**Gstz1 Maleylacetoacetate isomerase, Rattus norvegicus**

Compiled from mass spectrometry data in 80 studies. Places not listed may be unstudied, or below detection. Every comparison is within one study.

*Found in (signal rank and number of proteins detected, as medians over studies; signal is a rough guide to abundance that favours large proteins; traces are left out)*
- liver | rank 140 of 3000 (14 studies, middle half 100 to 180)
- primary hepatocytes | rank 120 of 2200 (1 study)
- kidney tubules | rank 250 of 5900 (1 study)
- glomerulus | rank 350 of 6200 (1 study)
- INS-1E cells | rank 520 of 6300 (2 studies, 450 to 590)
- kidney | rank 510 of 4000 (6 studies, 420 to 560)
- cochlea | rank 540 of 2000 (1 study)
- right ventricle | rank 730 of 3200 (2 studies, 480 to 980)
- heart ventricle | rank 650 of 2100 (1 study)
- INS-1 832/13 cells | rank 830 of 3200 (1 study)
- cerebellum molecular layer | rank 1100 of 5100 (1 study)
- neurointermediate lobe of pituitary | rank 1300 of 7400 (2 studies)
- left ventricle | rank 1200 of 5400 (1 study)
- cerebellar white matter | rank 1100 of 4900 (1 study)
- spinal cord | rank 1400 of 6200 (3 studies, 1300 to 1500)
- heart | rank 830 of 2100 (13 studies, middle half 730 to 1100)
- heart left ventricle | rank 1000 of 3300 (4 studies, 350 to 1700)
- liver microtissues | rank 550 of 880 (1 study)
- brain | rank 1100 of 3300 (7 studies, 980 to 1500)
- INS-1 cells | rank 1400 of 5000 (1 study)
- cerebral cortex | rank 1300 of 3900 (1 study)
- neocortex | rank 1200 of 3300 (1 study)
- lateral septum | rank 1300 of 3800 (1 study)
- right atrium | rank 1700 of 5700 (1 study)
- frontal cortex | rank 1700 of 5800 (2 studies, 1300 to 2100)
- trigeminal ganglion | rank 1600 of 4800 (1 study)
- medial amygdala | rank 1500 of 4500 (1 study)
- left atrium | rank 1800 of 5600 (1 study)
- hippocampus | rank 1600 of 4400 (9 studies, middle half 1200 to 1800)
- nucleus accumbens | rank 2000 of 5900 (2 studies, 1900 to 2100)
- medial prefrontal cortex | rank 1800 of 4500 (1 study)
- lung | rank 1900 of 5100 (3 studies, 1200 to 2000)
- urine | rank 1200 of 1900 (1 study)
- R28 cells | rank 1900 of 4200 (1 study)
- bone marrow mesenchymal stromal cells | rank 2500 of 7300 (1 study)
- cardiomyocytes | rank 1700 of 3000 (1 study)
- skeletal muscle | rank 1900 of 3400 (1 study)
- cortical neurons | rank 2300 of 4700 (1 study)
- testis | rank 1800 of 3000 (4 studies, 1800 to 3300)
- ovary | rank 1700 of 2400 (1 study)
- cardiac fibroblasts | rank 1800 of 2800 (1 study)
- submandibular gland | rank 2500 of 4700 (1 study)
- Sertoli cells | rank 2500 of 4400 (1 study)
- atrial cardiomyocytes | rank 2800 of 4400 (1 study)
- primitive heart tube | rank 3600 of 7100 (1 study)
- cultured neuronal cells | rank 3800 of 6300 (1 study)
- heart primordium | rank 4400 of 7200 (1 study)

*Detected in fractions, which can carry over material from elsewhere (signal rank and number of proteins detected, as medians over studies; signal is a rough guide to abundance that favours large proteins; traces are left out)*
- INS-1E cells, cytoplasm | rank 340 of 6800 (1 study)
- liver, microsomes | rank 560 of 5400 (1 study)
- outer renal cortex, depleted of abundant proteins | rank 330 of 1500 (1 study)
- juxtamedullary renal cortex, depleted of abundant proteins | rank 370 of 1500 (1 study)
- INS-1E cells, membranes | rank 1000 of 9300 (1 study)
- frontal cortex, synaptosomes | rank 1800 of 6700 (1 study)

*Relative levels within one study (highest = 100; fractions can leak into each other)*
- right ventricle 100, left ventricle 70, right atrium 40, left atrium 32
- liver 100, kidney 18, heart 7, brain 6, down to spleen 1
- kidney 100, lung 14, skeletal muscle 13, testis 7
- liver 100, kidney 21, brain 10, testis 4
- fractions of INS-1E cells: cytoplasm 100, whole 40, membranes 22, nucleus 2

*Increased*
- 3 days of differentiation vs undifferentiated myoblasts — membrane-enriched fraction of rat L6 myoblast cell line differentiated into myotubes — 1.6× (n=3)
- 7-day myotubes vs undifferentiated myoblasts — membrane-enriched fraction of rat L6 myoblast cell line differentiated into myotubes — 2.3× (n=3)

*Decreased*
- MCAO with 7 days reperfusion vs sham — right cerebral cortex of adult rats — 1.8× (n=4)
- bile acid diet (1% w/w, 10 days) vs control diet — colonic epithelial cells isolated from male Wistar Munich rats — 1.3× (n=5)

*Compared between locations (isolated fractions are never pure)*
- brain vs liver — Rattus norvegicus — 9.4× lower (n=3)
- cytoplasm vs total lysate — Rattus norvegicus INS-1E cells — 1.9× higher (n=3)
- membrane fraction vs total lysate — Rattus norvegicus INS-1E cells — 2.2× lower (n=3)
- nucleus vs total lysate — Rattus norvegicus INS-1E cells — 17× lower (n=3)
- kidney vs lung — Rattus norvegicus — 6.6× higher (n=8, technical repeats)
- kidney vs liver — Rattus norvegicus — 4.7× lower (n=3)
- tubules vs glomeruli, after ex vivo perifusion — Rattus norvegicus — 2.1× higher (n=3)
- left atrium vs left ventricle — heart tissue of rats — 2.1× lower (n=3)
- liver vs brain — Rattus norvegicus — 16× higher (n=8, technical repeats)
- lung vs kidney — Rattus norvegicus — 7.4× lower (n=4)
- right atrium vs right ventricle — heart tissue of rats — 2.5× lower (n=3)
- skeletal muscle vs heart — Rattus norvegicus — 3.6× lower (n=8, technical repeats)
- leg muscle vs kidney — Rattus norvegicus — 7.3× lower (n=4)
- testis vs liver, both fresh frozen — Rattus norvegicus — 67× lower (n=4)
- testis vs kidney — Rattus norvegicus — 14× lower (n=4)
- testis vs liver — Rattus norvegicus — 22× lower (n=3)